Amuc_1599, Uncharacterized protein, Akkermansia muciniphila

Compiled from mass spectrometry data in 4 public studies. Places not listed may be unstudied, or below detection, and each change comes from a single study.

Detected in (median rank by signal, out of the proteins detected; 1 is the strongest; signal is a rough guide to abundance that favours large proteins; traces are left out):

cultured cells; rank 240 of 710 (3 studies, 97 to 300)
feces (Mus musculus with Bacteroides caecimuris with Akkermansia muciniphila); rank 2500 of 3900 (1 study)

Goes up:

added Akkermansia muciniphila vs Bacteroides caecimuris alone, in control mice [feces of gnotobiotic mice colonized with Bacteroides caecimuris]: quantified only in wild type, +Akkermansia (n=6)